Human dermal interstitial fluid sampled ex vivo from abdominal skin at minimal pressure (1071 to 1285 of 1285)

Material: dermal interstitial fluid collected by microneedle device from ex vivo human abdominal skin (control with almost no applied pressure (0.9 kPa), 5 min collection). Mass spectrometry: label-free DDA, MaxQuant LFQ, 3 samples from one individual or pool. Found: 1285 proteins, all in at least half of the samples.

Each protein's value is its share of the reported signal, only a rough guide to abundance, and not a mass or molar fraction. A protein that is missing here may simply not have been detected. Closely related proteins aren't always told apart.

  26S proteasome non-ATPase regulatory subunit 10 (PSMD10) — 37 ppm
  Golgi-associated plant pathogenesis-related protein 1 (GLIPR2) — 37 ppm
  Serine hydrolase BPHL (BPHL) — 37 ppm
  Spermine synthase (SMS) — 37 ppm
  Sorting nexin-18 (SNX18) — 37 ppm
  Aldo-keto reductase family 1 member C2 (AKR1C2) — 37 ppm
  ADP-ribosylation factor-like protein 3 (ARL3) — 37 ppm
  26S proteasome non-ATPase regulatory subunit 14 (PSMD14) — 36 ppm
  Vasodilator-stimulated phosphoprotein (VASP) — 36 ppm
  26S proteasome non-ATPase regulatory subunit 11 (PSMD11) — 36 ppm
  IgGFc-binding protein (FCGBP) — 36 ppm
  26S proteasome regulatory subunit 6B (PSMC4) — 36 ppm
  Rabankyrin-5 (ANKFY1) — 35 ppm
  Aldehyde dehydrogenase family 16 member A1 (ALDH16A1) — 35 ppm
  Methylthioribose-1-phosphate isomerase (MRI1) — 35 ppm
  Low molecular weight phosphotyrosine protein phosphatase (ACP1) — 35 ppm
  Phosphatidylinositol transfer protein beta isoform (PITPNB) — 35 ppm
  ATP-dependent RNA helicase DDX1 (DDX1) — 34 ppm
  Tensin-1 (TNS1) — 34 ppm
  Putative peptidyl-tRNA hydrolase PTRHD1 (PTRHD1) — 34 ppm
  Protein S100-B (S100B) — 34 ppm
  26S proteasome regulatory subunit 8 (PSMC5) — 34 ppm
  Small ribosomal subunit protein eS17 (RPS17) — 33 ppm
  CB1 cannabinoid receptor-interacting protein 1 (CNRIP1) — 33 ppm
  Guanine nucleotide-binding protein G(I)/G(S)/G(O) subunit gamma-12 (GNG12) — 33 ppm
  26S proteasome non-ATPase regulatory subunit 4 (PSMD4) — 33 ppm
  TAR DNA-binding protein 43 (TARDBP) — 33 ppm
  Bisphosphoglycerate mutase (BPGM) — 32 ppm
  Inositol polyphosphate 1-phosphatase (INPP1) — 32 ppm
  Alpha-parvin (PARVA) — 32 ppm
  BPTF-associated chromatin complex component 1 (BACC1) — 32 ppm
  Sorting nexin-12 (SNX12) — 32 ppm
  ATPase GET3 (GET3) — 32 ppm
  Phospholysine phosphohistidine inorganic pyrophosphate phosphatase (LHPP) — 31 ppm
  Deoxyuridine 5'-triphosphate nucleotidohydrolase, mitochondrial (DUT) — 31 ppm
  Ragulator complex protein LAMTOR1 (LAMTOR1) — 31 ppm
  Calcineurin subunit B type 1 (PPP3R1) — 31 ppm
  Tyrosine-protein phosphatase non-receptor type 6 (PTPN6) — 31 ppm
  Tetratricopeptide repeat protein 38 (TTC38) — 31 ppm
  Syntenin-1 (SDCBP) — 31 ppm
  Cysteine and glycine-rich protein 2 (CSRP2) — 30 ppm
  Nuclear mitotic apparatus protein 1 (NUMA1) — 30 ppm
  Eukaryotic translation initiation factor 1 (EIF1/EIF1B) — 30 ppm
  Heat shock protein beta-6 (HSPB6) — 30 ppm
  Leucine-rich repeat-containing protein 59 (LRRC59) — 30 ppm
  Calponin-3 (CNN3) — 30 ppm
  Heterogeneous nuclear ribonucleoprotein H3 (HNRNPH3) — 30 ppm
  Sulfhydryl oxidase 1 (QSOX1) — 30 ppm
  Thiol S-methyltransferase TMT1A (TMT1A) — 30 ppm
  Adenylosuccinate synthetase isozyme 2 (ADSS2) — 29 ppm
  Synemin (SYNM) — 29 ppm
  Cartilage intermediate layer protein 1 (CILP) — 29 ppm
  Tumor protein D52 (TPD52) — 29 ppm
  Carboxypeptidase N subunit 2 (CPN2) — 29 ppm
  Toll-interacting protein (TOLLIP) — 29 ppm
  3-ketoacyl-CoA thiolase, mitochondrial (ACAA2) — 29 ppm
  Pleckstrin homology domain-containing family O member 2 (PLEKHO2) — 29 ppm
  Fibromodulin (FMOD) — 28 ppm
  Insulin-like growth factor-binding protein 7 (IGFBP7) — 28 ppm
  Gamma-adducin (ADD3) — 28 ppm
  Palmitoyl-protein thioesterase ABHD10, mitochondrial (ABHD10) — 28 ppm
  Growth factor receptor-bound protein 2 (GRB2) — 28 ppm
  Endoribonuclease LACTB2 (LACTB2) — 28 ppm
  Guanosine-3',5'-bis(diphosphate) 3'-pyrophosphohydrolase MESH1 (HDDC3) — 28 ppm
  NHP2-like protein 1 (SNU13) — 28 ppm
  Diablo IAP-binding mitochondrial protein (DIABLO) — 28 ppm
  Nuclear migration protein nudC (NUDC) — 28 ppm
  Thrombospondin-2 (THBS2) — 27 ppm
  Serine-threonine kinase receptor-associated protein (STRAP) — 27 ppm
  Peptidyl-prolyl cis-trans isomerase H (PPIH) — 27 ppm
  Coatomer subunit zeta-1 (COPZ1) — 27 ppm
  Beta-centractin (ACTR1B) — 27 ppm
  BUB3-interacting and GLEBS motif-containing protein ZNF207 (ZNF207) — 27 ppm
  T-complex protein 1 subunit theta (CCT8) — 27 ppm
  Aspartoacylase (ASPA) — 27 ppm
  Mitochondrial fission 1 protein (FIS1) — 27 ppm
  Eukaryotic translation initiation factor 2 subunit 1 (EIF2S1) — 27 ppm
  Tubulin--tyrosine ligase-like protein 12 (TTLL12) — 27 ppm
  Eukaryotic translation initiation factor 4 gamma 1 (EIF4G1) — 27 ppm
  Epoxide hydrolase 1 (EPHX1) — 27 ppm
  Chromobox protein homolog 3 (CBX3) — 27 ppm
  2,4-dienoyl-CoA reductase [(3E)-enoyl-CoA-producing], mitochondrial (DECR1) — 27 ppm
  Large ribosomal subunit protein uL6 (RPL9) — 27 ppm
  26S proteasome non-ATPase regulatory subunit 12 (PSMD12) — 26 ppm
  Gamma-glutamylaminecyclotransferase (GGACT) — 26 ppm
  cAMP-dependent protein kinase type II-alpha regulatory subunit (PRKAR2A) — 26 ppm
  Acyl-coenzyme A thioesterase 1 (ACOT1/ACOT2) — 26 ppm
  26S proteasome non-ATPase regulatory subunit 9 (PSMD9) — 26 ppm
  26S proteasome non-ATPase regulatory subunit 3 (PSMD3) — 26 ppm
  Phytanoyl-CoA dioxygenase domain-containing protein 1 (PHYHD1) — 26 ppm
  26S proteasome regulatory subunit 10B (PSMC6) — 26 ppm
  Laminin subunit gamma-1 (LAMC1) — 26 ppm
  Retroviral-like aspartic protease 1 (ASPRV1) — 25 ppm
  ATP-binding cassette sub-family E member 1 (ABCE1) — 25 ppm
  Signal transducer and activator of transcription 3 (STAT3) — 25 ppm
  Band 4.1-like protein 3 (EPB41L3) — 25 ppm
  Large ribosomal subunit protein uL18 (RPL5) — 25 ppm
  DAZ-associated protein 1 (DAZAP1) — 25 ppm
  Protein phosphatase 1A (PPM1A) — 24 ppm
  Dickkopf-related protein 3 (DKK3) — 24 ppm
  COP9 signalosome complex subunit 4 (COPS4) — 24 ppm
  Eukaryotic translation initiation factor 5B (EIF5B) — 24 ppm
  Exportin-1 (XPO1) — 24 ppm
  Serpin B8 (SERPINB8) — 24 ppm
  Large ribosomal subunit protein eL15 (RPL15) — 23 ppm
  Prefoldin subunit 5 (PFDN5) — 23 ppm
  Protein CDV3 homolog (CDV3) — 23 ppm
  Heme oxygenase 1 (HMOX1) — 23 ppm
  Neutrophil gelatinase-associated lipocalin (LCN2) — 23 ppm
  Tumor necrosis factor alpha-induced protein 2 (TNFAIP2) — 23 ppm
  RNA transcription, translation and transport factor protein (RTRAF) — 23 ppm
  Proteasome subunit beta type-5 (PSMB5) — 23 ppm
  3-hydroxyanthranilate 3,4-dioxygenase (HAAO) — 23 ppm
  Microtubule-associated protein RP/EB family member 2 (MAPRE2) — 23 ppm
  Cyclic GMP-AMP phosphodiesterase SMPDL3A (SMPDL3A) — 23 ppm
  Nuclear autoantigenic sperm protein (NASP) — 23 ppm
  Small ribosomal subunit protein eS4, X isoform (RPS4X) — 22 ppm
  Sorting nexin-1 (SNX1) — 22 ppm
  Unconventional myosin-Id (MYO1D) — 22 ppm
  ATP-dependent RNA helicase A (DHX9) — 22 ppm
  Gamma-butyrobetaine dioxygenase (BBOX1) — 22 ppm
  Transcriptional regulator protein Pur-beta (PURB) — 22 ppm
  CD109 antigen (CD109) — 22 ppm
  dCTP pyrophosphatase 1 (DCTPP1) — 22 ppm
  Rho GTPase-activating protein 18 (ARHGAP18) — 21 ppm
  Peptidyl-prolyl cis-trans isomerase FKBP4 (FKBP4) — 21 ppm
  Pyruvate dehydrogenase phosphatase regulatory subunit, mitochondrial (PDPR) — 21 ppm
  Eukaryotic translation initiation factor 5 (EIF5) — 21 ppm
  EH domain-containing protein 1 (EHD1) — 21 ppm
  Ras-related protein Rab-5C (RAB5C) — 21 ppm
  Transcription elongation factor A protein-like 3 (TCEAL3/TCEAL6/TCEAL5) — 21 ppm
  Heat shock protein 105 kDa (HSPH1) — 21 ppm
  SH3 domain-containing kinase-binding protein 1 (SH3KBP1) — 21 ppm
  Cleavage and polyadenylation specificity factor subunit 6 (CPSF6) — 20 ppm
  RNA-splicing ligase RtcB homolog (RTCB) — 20 ppm
  Eukaryotic translation initiation factor 2 subunit 3B (EIF2S3B/EIF2S3) — 20 ppm
  BolA-like protein 2 (BOLA2) — 20 ppm
  Microtubule-associated protein 1S (MAP1S) — 20 ppm
  Mitogen-activated protein kinase 1 (MAPK1) — 20 ppm
  Bifunctional glutamate/proline--tRNA ligase (EPRS1) — 19 ppm
  Leucine-rich repeat-containing protein 47 (LRRC47) — 19 ppm
  Lipopolysaccharide-binding protein (LBP) — 19 ppm
  Neutrophil cytosol factor 2 (NCF2) — 19 ppm
  Eukaryotic translation initiation factor 4E-binding protein 2 (EIF4EBP2) — 19 ppm
  26S proteasome regulatory subunit 7 (PSMC2) — 19 ppm
  EMILIN-1 (EMILIN1) — 19 ppm
  PRKC apoptosis WT1 regulator protein (PAWR) — 19 ppm
  Dual specificity protein phosphatase 3 (DUSP3) — 19 ppm
  Bifunctional peptidase and (3S)-lysyl hydroxylase JMJD7 (JMJD7) — 19 ppm
  L-xylulose reductase (DCXR) — 19 ppm
  Serine/threonine-protein phosphatase 5 (PPP5C) — 18 ppm
  ATPase inhibitor, mitochondrial (ATP5IF1) — 18 ppm
  Ran-binding protein 3 (RANBP3) — 18 ppm
  Eukaryotic translation initiation factor 3 subunit G (EIF3G) — 18 ppm
  Metalloproteinase inhibitor 1 (TIMP1) — 18 ppm
  Fructose-2,6-bisphosphatase TIGAR (TIGAR) — 18 ppm
  Small COPII coat GTPase SAR1A (SAR1A) — 17 ppm
  26S proteasome regulatory subunit 6A (PSMC3) — 17 ppm
  Phosphomannomutase 2 (PMM2) — 17 ppm
  CYFIP-related Rac1 interactor B (CYRIB) — 17 ppm
  Glutaredoxin-related protein 5, mitochondrial (GLRX5) — 17 ppm
  Cornifin-A (SPRR1A) — 17 ppm
  D-3-phosphoglycerate dehydrogenase (PHGDH) — 17 ppm
  Kinectin (KTN1) — 17 ppm
  LIM domain and actin-binding protein 1 (LIMA1) — 17 ppm
  RNA-binding protein RO60 (RO60) — 17 ppm
  Ras GTPase-activating protein-binding protein 1 (G3BP1) — 17 ppm
  Isoleucine--tRNA ligase, mitochondrial (IARS2) — 17 ppm
  STE20-like serine/threonine-protein kinase (SLK) — 16 ppm
  SH3 and PX domain-containing protein 2B (SH3PXD2B) — 16 ppm
  Protein SGT1 homolog (SUGT1) — 16 ppm
  Vesicle-trafficking protein SEC22b (SEC22B) — 16 ppm
  AP-2 complex subunit mu (AP2M1) — 16 ppm
  Acyl-protein thioesterase 1 (LYPLA1) — 16 ppm
  Fatty acid synthase (FASN) — 16 ppm
  Myc box-dependent-interacting protein 1 (BIN1) — 16 ppm
  Cytosolic purine 5'-nucleotidase (NT5C2) — 15 ppm
  Eukaryotic translation initiation factor 3 subunit A (EIF3A) — 15 ppm
  Importin-9 (IPO9) — 15 ppm
  Phenylalanine--tRNA ligase beta subunit (FARSB) — 14 ppm
  Selenoprotein P (SELENOP) — 14 ppm
  Malignant T-cell-amplified sequence 1 (MCTS1/MCTS2) — 14 ppm
  Mitochondrial antiviral-signaling protein (MAVS) — 14 ppm
  ATP-dependent RNA helicase DDX3X (DDX3X/DDX3Y) — 14 ppm
  Succinate dehydrogenase [ubiquinone] flavoprotein subunit, mitochondrial (SDHA) — 14 ppm
  RuvB-like 2 (RUVBL2) — 14 ppm
  Testin (TES) — 14 ppm
  Cdc42-interacting protein 4 (TRIP10) — 13 ppm
  RNA 3'-terminal phosphate cyclase (RTCA) — 13 ppm
  Acyl-protein thioesterase 2 (LYPLA2) — 13 ppm
  Filamin-C (FLNC) — 13 ppm
  Ribosome maturation protein SBDS (SBDS) — 13 ppm
  Kinesin-1 heavy chain (KIF5B) — 13 ppm
  Replication protein A 70 kDa DNA-binding subunit (RPA1) — 13 ppm
  Sepiapterin reductase (SPR) — 12 ppm
  H/ACA ribonucleoprotein complex subunit DKC1 (DKC1) — 12 ppm
  Phosphomevalonate kinase (PMVK) — 11 ppm
  Methionine aminopeptidase 2 (METAP2) — 11 ppm
  Laminin subunit alpha-2 (LAMA2) — 11 ppm
  PC4 and SFRS1-interacting protein (PSIP1) — 10 ppm
  Tyrosine-protein phosphatase non-receptor type substrate 1 (SIRPA/SIRPB1) — 10 ppm
  Apolipoprotein B-100 (APOB) — 10 ppm
  Ubiquitin carboxyl-terminal hydrolase 15 (USP15) — 10 ppm
  Trans-Golgi network integral membrane protein 2 (TGOLN2) — 9.8 ppm
  Importin-7 (IPO7) — 9.3 ppm
  Eukaryotic translation initiation factor 3 subunit H (EIF3H) — 9.2 ppm
  Histone H2A.V (H2AZ2/H2AZ1) — 9.1 ppm
  Rho GTPase-activating protein 17 (ARHGAP17) — 9 ppm
  Carboxymethylenebutenolidase homolog (CMBL) — 8.7 ppm
  Alpha-N-acetylglucosaminidase (NAGLU) — 8.4 ppm
  Autotaxin (ENPP2) — 8 ppm
  Hornerin (HRNR) — 7.6 ppm
  Hexokinase-1 (HK1) — 7.5 ppm
  DnaJ homolog subfamily B member 1 (DNAJB1) — 6.6 ppm
  Switch-associated protein 70 (SWAP70) — 5.5 ppm